**Pyridoxal phosphate homeostasis protein (Amuc_1763) in Akkermansia muciniphila**

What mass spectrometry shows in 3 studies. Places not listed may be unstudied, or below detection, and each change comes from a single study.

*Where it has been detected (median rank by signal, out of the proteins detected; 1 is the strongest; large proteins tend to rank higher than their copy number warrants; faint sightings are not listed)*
cultured cells; no. 490 of 950 (2 studies, 180 to 800)

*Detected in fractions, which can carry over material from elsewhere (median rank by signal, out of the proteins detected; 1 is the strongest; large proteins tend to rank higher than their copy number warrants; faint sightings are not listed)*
cultured cells, EV-free supernatant; no. 220 of 1000 (1 study)

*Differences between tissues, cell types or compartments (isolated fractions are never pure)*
extracellular vesicles vs EV-free supernatant, in secreted fractions of Akkermansia muciniphila culture medium: 4-fold lower (n=3)